== Acox1, Acyl-coenzyme A oxidase in Mesocricetus auratus ==

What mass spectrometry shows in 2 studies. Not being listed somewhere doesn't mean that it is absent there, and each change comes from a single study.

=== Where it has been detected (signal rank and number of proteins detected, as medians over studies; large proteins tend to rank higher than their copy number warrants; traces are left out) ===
• BHK-21 cells — rank 610 of 7000 (1 study)
• inferior colliculus — rank 1500 of 5000 (1 study)

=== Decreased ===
• hamster BHK-21 fibroblast cells; 4 °C cold exposure vs 37 °C: 1.8x (n=4)